TOA2 – Transcription initiation factor IIA subunit 2 in Saccharomyces cerevisiae

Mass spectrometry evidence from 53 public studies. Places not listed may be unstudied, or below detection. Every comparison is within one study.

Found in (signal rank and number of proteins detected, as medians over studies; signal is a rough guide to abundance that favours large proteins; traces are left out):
  meiotic cells	rank 1400 of 2600 (1 study)
  cultured cells	rank 1800 of 3700 (47 studies, middle half 1400 to 2200)
  colonies	rank 1500 of 2500 (1 study)

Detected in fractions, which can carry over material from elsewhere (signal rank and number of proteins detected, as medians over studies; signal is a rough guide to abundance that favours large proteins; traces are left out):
  cultured cells, nucleus	rank 910 of 3300 (1 study)

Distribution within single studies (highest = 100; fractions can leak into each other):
  fractions of cultured cells: 50 kDa filter retentate 100, 100 kDa filter retentate 50, 30 kDa filter retentate 16

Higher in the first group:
  psr1 psr2 double deletion vs wild type [Saccharomyces cerevisiae P1 strain colonies grown 4 days on GMA medium]: 1.7-fold (n=3)
  42 °C for 30 min then recovery at 25 °C vs 25 °C [soluble fraction of Saccharomyces cerevisiae cultures]: 5.6-fold (n=3)
  nitrogen limitation (C/N 30) vs carbon limitation [Saccharomyces cerevisiae chemostat cultures at dilution rate 0.2 per hour]: 1.7-fold (n=2)
  nitrogen limitation (C/N 50) vs carbon limitation [Saccharomyces cerevisiae chemostat cultures at dilution rate 0.2 per hour]: 2-fold (n=2)
  desiccated and rehydrated soluble fraction vs total lysate [clarified lysate of Saccharomyces cerevisiae BY4742 cells from log-phase culture]: 1.7-fold (n=3)

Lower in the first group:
  Zeocin vs untreated, in wild-type cells [chromatin fraction of alpha-factor G1-arrested Saccharomyces cerevisiae cells]: 2.2-fold (n=3)

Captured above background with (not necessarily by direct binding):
  DestniID-Odc1 proximity labeling vs empty-vector control [streptavidin pull-downs of desthiobiotin-labeled proteins from Saccharomyces cerevisiae cells]: quantified only in DestniID-Odc1 (n=3)